Title: UGGT2 (UDP-glucose glycoprotein glucosyltransferase 2), Bos taurus [F1MSL9]

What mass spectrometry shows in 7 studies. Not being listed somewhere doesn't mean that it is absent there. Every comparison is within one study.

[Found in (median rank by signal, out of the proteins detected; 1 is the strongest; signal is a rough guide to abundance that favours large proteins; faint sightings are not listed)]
embryo [#100 of 1700 (1 study)]
8-12 cell embryo [#110 of 1600 (1 study)]
4-6 cell embryo [#110 of 1600 (1 study)]
oocytes [#350 of 840 (1 study)]
testis [#990 of 4400 (1 study)]
cumulus cells [#970 of 2100 (1 study)]
granulosa cells [#2100 of 4100 (1 study)]
myoblasts [#2600 of 4800 (1 study)]

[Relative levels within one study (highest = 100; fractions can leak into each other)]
8-12 cell embryo 100, 4-6 cell embryo 99, blastocyst 9

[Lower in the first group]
pools of 4 in vivo-developed embryos from Holstein donor cows; blastocyst vs 8-12 cell stage: 33-fold (n=4)